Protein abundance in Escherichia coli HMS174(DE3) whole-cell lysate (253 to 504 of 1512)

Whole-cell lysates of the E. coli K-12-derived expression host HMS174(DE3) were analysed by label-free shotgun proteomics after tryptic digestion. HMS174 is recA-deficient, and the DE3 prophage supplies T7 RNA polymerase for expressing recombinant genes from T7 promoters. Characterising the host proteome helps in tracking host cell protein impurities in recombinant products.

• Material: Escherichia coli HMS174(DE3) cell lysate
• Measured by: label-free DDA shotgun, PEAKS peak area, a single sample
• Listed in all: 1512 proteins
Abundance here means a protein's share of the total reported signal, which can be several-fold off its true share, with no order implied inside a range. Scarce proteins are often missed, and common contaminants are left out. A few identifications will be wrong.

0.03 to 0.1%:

| Id | Description |
| --- | --- |
| CDY54509.1 | CarA subunit of carbamoyl phosphate synthetase |
| CDY54572.1 | peptidyl-prolyl cis-trans isomerase (PPIase) |
| CDY54620.1 | LeuD subunit of isopropylmalate isomerase |
| CDY54674.1 | essential cell division protein FtsZ |
| CDY54679.1 | SecA subunit of Sec Protein Secretion Complex |
| CDY54742.1 | carbonic anhydrase 2 |
| CDY54768.1 | 3-methyl-2-oxobutanoate hydroxymethyltransferase |
| CDY54790.1 | RNA polymerase-binding transcription factor DksA |
| CDY54834.1 | serine protease Do |
| CDY54847.1 | methionine aminopeptidase |
| CDY54873.1 | periplasmic chaperone subunit of Skp periplasmic chaperone |
| CDY54968.1 | D-sedoheptulose 7-phosphate isomerase |
| CDY55239.1 | 2-methylisocitrate lyase |
| CDY55568.1 | AcrA membrane fusion protein subunit of AcrAB-TolC multidrug efflux transport system and AcrAD-TolC multidrug efflux transport system |
| CDY55965.1 | universal stress protein UP12 |
| CDY56084.1 | asparagine synthetase B |
| CDY56111.1 |  |
| CDY56114.1 | flavodoxin 1 |
| CDY56170.1 | conserved metal-binding protein |
| CDY56252.1 | TolB subunit of The Tol-Pal Cell Envelope Complex Colicin S4 Transport System and The Colicin A Import System |
| CDY56304.1 | 6-phosphogluconolactonase |
| CDY56384.1 | predicted dehydrogenase |
| CDY56615.1 | periplasmic chaperone effects translocation of lipoproteins from inner membrane to outer |
| CDY56645.1 | pyruvate formate-lyase (inactive) |
| CDY56882.1 | cold shock protein CspG |
| CDY56912.1 | glucose-1-phosphatase / 3-phytase |
| CDY57068.1 | reduced glutaredoxin 2 |
| CDY57138.1 |  |
| CDY57155.1 |  |
| CDY57221.1 | putrescine / spermidine ABC transporter-periplasmic binding protein subunit of putrescine/spermidine ABC transporter |
| CDY57238.1 | adenylosuccinate lyase |
| CDY57488.1 | tryptophan synthase beta subunit subunit of tryptophan synthase beta subunit dimer |
| CDY57526.1 | DNA topoisomerase I |
| CDY57747.1 | nucleotide binding filament protein |
| CDY57832.1 | NADH:quinone oxidoreductase FMN-dependent subunit of NADH-azoreductase FMN-dependent |
| CDY57937.1 | conserved protein |
| CDY58000.1 | malate dehydrogenase NAD-requiring |
| CDY58143.1 | 3-hydroxy acid dehydrogenase |
| CDY58257.1 | predicted protein |
| CDY58281.1 | mannose-6-phosphate isomerase |
| CDY58527.1 | integration host factor (IHF) alpha subunit subunit of IHF transcriptional dual regulator |
| CDY58536.1 | phenylalanyl-tRNA synthetase alpha-chain |
| CDY58667.1 | predicted oxidoreductase |
| CDY58831.1 | RNA chaperone involved in posttranscriptional control of ProP levels |
| CDY59078.1 | flagellar biosynthesis |
| CDY59341.1 | predicted uridylyltransferase subunit with GalU |
| CDY59515.1 | putative ATPase |
| CDY59553.1 | D-lactate dehydrogenase |
| CDY59598.1 | GTP cyclohydrolase I |
| CDY59803.1 | ribonucleoside diphosphate reductase 1 beta subunit ferritin-like subunit of B2 protein and GDP reductase [multifunctional] |
| CDY59904.1 | NADH:ubiquinone oxidoreductase chain F subunit of soluble NADH dehydrogenase fragment and NADH:ubiquinone oxidoreductase I |
| CDY59940.1 | acetate kinase |
| CDY59978.1 | acetyl-CoA carboxyltransferase beta subunit subunit of acetyl-CoA carboxylase |
| CDY60216.1 | sulfate / thiosulfate ABC transporter-periplasmic binding protein CysP subunit of thiosulfate ABC transporter |
| CDY60345.1 | thiol peroxidase |
| CDY60395.1 | uracil phosphoribosyltransferase |
| CDY60433.1 | histidyl-tRNA synthetase |
| CDY60453.1 | thiosulfate sulfurtransferase [multifunctional] |
| CDY60566.1 | pyridoxine 5'-phosphate synthase |
| CDY60575.1 | elongation factor 4 |
| CDY60754.1 | NADP[+]-dependent succinate-semialdehyde dehydrogenase |
| CDY60758.1 | 4-aminobutyrate aminotransferase subunit of 4-aminobutyrate transaminase |
| CDY60803.1 | glycine betaine / proline ABC transporter-periplasmic binding protein subunit of proline ABC transporter |
| CDY60846.1 | DNA strand exchange and recombination protein with protease and nuclease activity |
| CDY61035.1 | CTP synthetase |
| CDY61289.1 | peptide chain release factor RF2 |
| CDY61333.1 | proline aminopeptidase P II |
| CDY61399.1 | arginine decarboxylase biosynthetic |
| CDY61740.1 | RNA polymerase sigma 70 (sigma D) factor subunit of RNA polymerase sigma 70 |
| CDY61814.1 | D-galacturonate isomerase / D-glucuronate isomerase |
| CDY62018.1 | DeaD DEAD-box RNA helicase |
| CDY62056.1 | phosphoglucosamine mutase |
| CDY62062.1 | ATP-dependent zinc metalloprotease FtsH subunit of HflB integral membrane ATP-dependent zinc metallopeptidase |
| CDY62278.1 | AccC subunit of biotin carboxylase and acetyl-CoA carboxylase |
| CDY62315.1 | IMP cyclohydrolase / AICAR transformylase |
| CDY62364.1 | 50S ribosomal subunit protein L12 subunit of 50S ribosomal subunit protein L7/L12 dimer 50S ribosomal protein complex L8 and ribosome |
| CDY62374.1 | transcription termination factor NusG |
| CDY62410.1 | N-acetylglutamylphosphate reductase |
| CDY62414.1 | acetylornithine deacetylase |
| CDY62462.1 | 50S ribosomal subunit protein L31 subunit of ribosome |
| CDY62477.1 | ribonuclease E inhibitor protein A |
| CDY62478.1 | cell division factor ZapB |
| CDY62845.1 | ATP synthase F[1] complex-gamma subunit subunit of ATP synthase F1 complex |
| CDY62857.1 | L-glutamine:D-fructose-6-phosphate aminotransferase |
| CDY62916.1 | DnaN subunit of DNA polymerase III beta subunit and DNA polymerase III holoenzyme |
| CDY62918.1 | DNA gyrase subunit B |
| CDY63051.1 | 50S ribosomal subunit protein L28 subunit of ribosome |
| CDY63098.1 | threonine dehydrogenase |
| CDY63222.1 | glycyl-tRNA synthetase alpha subunit |
| CDY63241.1 | 2-ketoaldonate reductase / glyoxylate reductase B / glyoxylate reductase |
| CDY63347.1 | glutathione reductase (NADPH) |
| CDY63426.1 | branched chain amino acid ABC transporter-periplasmic binding protein subunit of branched chain amino acids ABC transporter |
| CDY63637.1 | FKBP-type peptidyl prolyl cis-trans isomerase |
| CDY63705.1 | 30S ribosomal subunit protein S19 subunit of ribosome |
| CDY63722.1 | 30S ribosomal subunit protein S8 subunit of ribosome |
| CDY63897.1 | acid phosphatase/phosphotransferase |
| CDY63907.1 | ssDNA-binding protein |
| CDY64082.1 | protein chain elongation factor EF-P |
| CDY64133.1 | RNA-binding protein that affects many cellular processes |
| CDY64199.1 | FKBP-type peptidyl-prolyl cis-trans isomerase (rotamase) |
| CDY64264.1 | aspartate carbamoyltransferase PyrB subunit subunit of aspartate carbamoyltransferase catalytic subunit and aspartate transcarbamylase |
| CDY64273.1 | ornithine carbamoyltransferase chain I |
| CDY64288.1 | aminopeptidase A/I |
| CDY64567.1 | ArcA transcriptional dual regulator |

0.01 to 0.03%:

| Id | Protein name |
| --- | --- |
| CDY54463.1 | chaperone with DnaK |
| CDY54487.1 | 30S ribosomal subunit protein S20 subunit of ribosome |
| CDY54698.1 | GMP reductase |
| CDY54763.1 | pantothenate synthetase |
| CDY54839.1 | conserved protein |
| CDY54857.1 | ribosome recycling factor |
| CDY54878.1 | UDP-N-acetylglucosamine acyltransferase |
| CDY55002.1 | xanthine-guanine phosphoribosyltransferase |
| CDY55004.1 | Crl transcriptional regulator |
| CDY55016.1 | ProA subunit of glutamate-5-semialdehyde dehydrogenase and gamma-glutamyl kinase-GP-reductase multienzyme complex |
| CDY55243.1 | 2-methylcitrate dehydratase |
| CDY55304.1 | formaldehyde dehydrogenase glutathione-dependent |
| CDY55362.1 | D-alanine-D-alanine ligase A |
| CDY55374.1 | pyrroline-5-carboxylate reductase |
| CDY55386.1 | conserved protein |
| CDY55445.1 | 6 7-dimethyl-8-ribityllumazine synthase |
| CDY55472.1 | nucleotide binding protein |
| CDY55482.1 | cytochrome bo terminal oxidase subunit I |
| CDY55496.1 | ClpP subunit of ClpP serine protease ClpAP ClpXP and ClpAXP |
| CDY55511.1 | periplasmic folding helper protein |
| CDY55621.1 | UDP-sugar hydrolase / 5'-nucleotidase |
| CDY55878.1 | dihydropteridine reductase |
| CDY56008.1 | lipoate synthase |
| CDY56072.1 | predicted protein with nucleoside triphosphate hydrolase domain |
| CDY56228.1 | cytochrome bd-I terminal oxidase subunit I |
| CDY56254.1 | predicted periplasmic protein subunit of The Tol-Pal Cell Envelope Complex Colicin S4 Transport System and The Colicin A Import System |
| CDY56278.1 | galactose-1-epimerase |
| CDY56348.1 | MoaB subunit subunit of molybdopterin biosynthesis protein B |
| CDY56383.1 | predicted transferase/phosphorylase |
| CDY56410.1 | outer membrane protein X |
| CDY56423.1 | L D-transpeptidase YbiS |
| CDY56426.1 | putative ATP-binding component of a transport system |
| CDY56444.1 | molybdenum::molybdopterin ligase |
| CDY56448.1 | GsiB subunit of gsiABCD glutathione ABC transporter |
| CDY56475.1 | glutathione S-transferase B |
| CDY56594.1 | protein chain initiation factor IF-1 |
| CDY56811.1 | methylglyoxal synthase |
| CDY57052.1 | predicted protein |
| CDY57062.1 | dihydroorotase |
| CDY57228.1 | peptidase T |
| CDY57243.1 | tRNA-specific 2-thiouridylase |
| CDY57280.1 | cell division topological specificity factor and inhibitory component of the MinC-MinD-MinE system that regulates septum placement |
| CDY57345.1 | dihydroxyacetone kinase subunit K |
| CDY57390.1 | conserved protein |
| CDY57452.1 | murein tripeptide ABC transporter / peptide ABC transporter-putative ATP binding subunit subunit of oligopeptide ABC transporter |
| CDY57456.1 | murein tripeptide ABC transporter / peptide ABC transporter-putative ATP binding subunit subunit of oligopeptide ABC transporter |
| CDY57487.1 | tryptophan synthase alpha subunit |
| CDY57557.1 | ribonuclease II |
| CDY57857.1 | putative transcriptional regulator LysR-type |
| CDY58142.1 | dipeptidyl carboxypeptidase II |
| CDY58253.1 | pyridine nucleotide transhydrogenase alpha subunit |
| CDY58297.1 | 7-alpha-hydroxysteroid dehydrogenase |
| CDY58334.1 | Gst subunit of glutathione S-transferase |
| CDY58400.1 | PurR transcriptional repressor |
| CDY58409.1 | riboflavin synthase |
| CDY58557.1 | 6-phosphofructokinase-2 subunit of 6-phosphofructokinase II |
| CDY58596.1 | osmotically inducible protein OsmE |
| CDY58602.1 | NAD synthetase NH[3]-dependent |
| CDY58623.1 | exonuclease III |
| CDY58758.1 | fatty acyl-CoA synthetase |
| CDY58767.1 | conserved protein |
| CDY58919.1 | conserved protein |
| CDY58949.1 | arginyl-tRNA synthetase |
| CDY59067.1 | D-cysteine desulfhydrase subunit of 3-chloro-D-alanine dehydrochlorinase / D-cysteine desulfhydrase PLP-dependent |
| CDY59238.1 | conserved protein |
| CDY59270.1 | predicted epimerase with NAD(P)-binding Rossmann-fold domain |
| CDY59283.1 | histidinol-phosphate aminotransferase |
| CDY59399.1 | dCTP deaminase |
| CDY59438.1 | predicted peptidase |
| CDY59469.1 | GatB subunit of galactitol PTS permease |
| CDY59476.1 | fructose bisphosphate aldolase class I |
| CDY59552.1 | beta-D-glucoside glucohydrolase periplasmic |
| CDY59602.1 | S-formylglutathione hydrolase / S-lactoylglutathione hydrolase |
| CDY59730.1 | ecotin monomer |
| CDY59821.1 | glycerol-3-phosphate dehydrogenase (anaerobic) membrane anchor subunit subunit of glycerol-3-phosphate-dehydrogenase anaerobic |
| CDY59905.1 | NADH:ubiquinone oxidoreductase chain E subunit of soluble NADH dehydrogenase fragment and NADH:ubiquinone oxidoreductase I |
| CDY59911.1 | NADH:ubiquinone oxidoreductase chain B subunit of connecting fragment of NADH dehydrogenase I and NADH:ubiquinone oxidoreductase I |
| CDY59933.1 | conserved protein |
| CDY59984.1 | erythronate-4-phosphate dehydrogenase |
| CDY60008.1 | chorismate synthase |
| CDY60138.1 | glucokinase |
| CDY60207.1 | cysteine synthase B |
| CDY60232.1 | dye-decolorizing peroxidase |
| CDY60396.1 | phosphoribosylformylglycinamide cyclo-ligase |
| CDY60430.1 | 50S ribosomal subunit stability factor |
| CDY60439.1 | 1-hydroxy-2-methyl-2-(E)-butenyl 4-diphosphate synthase |
| CDY60467.1 | chaperone member of Hsp70 protein family |
| CDY60477.1 | scaffold protein involved in iron-sulfur cluster assembly |
| CDY60483.1 | tRNA Cm32/Um32 methyltransferase subunit of tRNA Um32 methyltransferase / tRNA Cm32 methyltransferase |
| CDY60609.1 | predicted methyltransferase |
| CDY60631.1 | stationary phase translation inhibitor and ribosome stability factor |
| CDY60673.1 | phage lambda replication |
| CDY60837.1 | carbon storage regulator |
| CDY60936.1 | NlpD putative outer membrane lipoprotein |
| CDY60953.1 | CysN subunit of sulfate adenylyltransferase |
| CDY60985.1 | 3'-phospho-adenylylsulfate reductase |
| CDY61316.1 | 6-phospho-beta-glucosidase A |
| CDY61364.1 | conserved protein |
| CDY61412.1 | methionine adenosyltransferase |
| CDY61422.1 | glutathione synthetase |
| CDY61558.1 | 2 5-diketo-D-gluconate reductase [multifunctional] |
| CDY61595.1 | quinol monooxygenase |
| CDY61642.1 | conserved protein |
| CDY61691.1 | fused heptose 7-phosphate kinase/heptose 1-phosphate adenyltransferase |
| CDY62070.1 | predicted RNA-binding protein |
| CDY62079.1 | GTPase involved in chromosome partitioning and ribosome assembly |
| CDY62084.1 | 50S ribosomal subunit protein L27 subunit of ribosome |
| CDY62095.1 | UDP-N-acetylglucosamine enolpyruvoyl transferase |
| CDY62158.1 | isoprenoid biosynthesis protein with amidotransferase-like domain |
| CDY62170.1 | glutamate synthase large subunit |
| CDY62274.1 | predicted oxidoreductase NAD(P)-binding |
| CDY62277.1 | biotin carboxyl carrier protein |
| CDY62317.1 | phosphoribosylamine-glycine ligase |
| CDY62406.1 | argininosuccinate lyase |
| CDY62409.1 | acetylglutamate kinase |
| CDY62473.1 | ATPase component of the HslVU protease subunit of HslU hexamer and HslVU protease |
| CDY62508.1 | 6-phosphofructokinase-1 subunit of 6-phosphofructokinase I |
| CDY62511.1 | CpxR transcriptional dual regulator |
| CDY62575.1 | alpha-D-glucose-1-phosphatase |
| CDY62620.1 | DNA polymerase I 5'--_ 3' polymerase 5'--_ 3' and 3'--_ 5' exonuclease |
| CDY62627.1 | protein disulfide oxidoreductase |
| CDY62793.1 | RhlB subunit of RhlB ATP-dependent RNA helicase of the RNA degradosome and degradosome |
| CDY62808.1 | threonine deaminase |
| CDY62850.1 | ATP synthase F1 complex-epsilon subunit subunit of ATP synthase F1 complex |
| CDY62855.1 | fused N-acetylglucosamine-1-phosphate uridyltransferase and glucosamine-1-phosphate acetyltransferase |
| CDY62858.1 | phosphate ABC transporter-periplasmic binding protein |
| CDY62882.1 | chromate reductase |
| CDY63028.1 | RNA polymerase omega subunit |
| CDY63114.1 | reduced glutaredoxin 3 |
| CDY63116.1 | glycerol-3-phosphate dehydrogenase biosynthetic |
| CDY63117.1 | serine acetyltransferase subunit of bifunctional CysEK cysteine biosynthesis complex |
| CDY63131.1 | mannitol-1-phosphate 5-dehydrogenase |
| CDY63402.1 | conserved protein involved in bacteriophage adsorption |
| CDY63438.1 | glycerol-3-phosphate / glycerol-2-phosphate ABC transporter-putative periplasmic binding protein subunit of glycerol-3-P ABC transporter |
| CDY63467.1 | predicted oxidoreductase with NAD(P)-binding Rossmann-fold domain |
| CDY63482.1 | glucose-1-phosphate adenylyltransferase |
| CDY63524.1 |  |
| CDY63562.1 | ribulose-5-phosphate 3-epimerase |
| CDY63567.1 | tryptophanyl-tRNA synthetase |
| CDY63607.1 | peptidyl-prolyl cis-trans isomerase A (rotamase A) |
| CDY63701.1 | 50S ribosomal subunit protein L23 subunit of ribosome |
| CDY63890.1 | tyrosine aminotransferase |
| CDY64188.1 | 30S ribosomal subunit protein S18 subunit of ribosome |
| CDY64221.1 | methionine sulfoxide reductase A |
| CDY64246.1 | protease involved in Microcin B17 maturation and in sensitivity to the DNA gyrase inhibitor LetD |
| CDY64418.1 | D-mannonate dehydratase |
| CDY64419.1 | D-mannonate oxidoreductase |
| CDY64505.1 | hyperosmotically inducible periplasmic protein |